# HSPA4L – Heat shock protein family A (Hsp70) member 4 like in Cavia porcellus

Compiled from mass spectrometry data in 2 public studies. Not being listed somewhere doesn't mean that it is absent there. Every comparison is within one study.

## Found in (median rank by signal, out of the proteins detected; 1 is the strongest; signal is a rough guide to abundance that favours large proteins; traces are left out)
- retina [#47 of 6600 (1 study)]
- choroid [#460 of 6700 (1 study)]
- sclera [#810 of 6100 (1 study)]
- cochlea [#800 of 1300 (1 study)]